Title: mexF (Efflux pump membrane transporter) in Pseudomonas putida

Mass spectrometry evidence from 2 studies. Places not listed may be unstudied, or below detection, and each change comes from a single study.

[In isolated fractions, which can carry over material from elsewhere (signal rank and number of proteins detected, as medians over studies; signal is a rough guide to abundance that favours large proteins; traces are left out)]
cultured cells, membranes  no. 460 of 2400 (1 study)

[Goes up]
isoprenol vs no isoprenol, in Pseudomonas putida KT2440 strain HGL0496 cultured in M9 glucose medium: 2x (n=3)
isoprenol vs no isoprenol, in Pseudomonas putida KT2440 strain HGL0500 cultured in M9 glucose medium: 2.4x (n=3)